**C55A6.12 THAP4-like heme-binding beta-barrel domain-containing protein in Caenorhabditis elegans [Q5FC47]**

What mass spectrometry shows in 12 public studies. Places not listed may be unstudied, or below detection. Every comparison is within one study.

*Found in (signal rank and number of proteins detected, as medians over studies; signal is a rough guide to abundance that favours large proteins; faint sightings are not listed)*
- whole organism  rank 2000 of 5100 (3 studies, 1600 to 2600)
- young adult  rank 2600 of 5400 (1 study)
- whole body  rank 2600 of 5100 (4 studies, 2000 to 2800)
- whole animal  rank 3000 of 5000 (3 studies, 1900 to 3100)

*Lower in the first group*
- day 6 vs day 0, wild type — insoluble protein aggregates from Caenorhabditis elegans — quantified only in wt D0 (n=3)
- day 5 vs day 1 of adulthood, wild type — whole adult C. elegans worms — 2.1-fold (n=4)